Title: upp1, Uridine phosphorylase, Danio rerio

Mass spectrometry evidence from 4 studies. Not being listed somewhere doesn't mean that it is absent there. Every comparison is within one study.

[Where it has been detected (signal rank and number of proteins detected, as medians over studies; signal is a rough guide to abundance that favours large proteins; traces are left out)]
liver  #600 of 3000 (2 studies, 280 to 910)
PAC2 cells  #2200 of 6400 (1 study)
atrium  #3500 of 5300 (1 study)
ventricle  #3500 of 5000 (1 study)

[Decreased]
day 28 (late stationary phase) vs day 4 (early exponential phase) [zebrafish PAC2 embryonic cell line cultured cells]: 2x (n=3)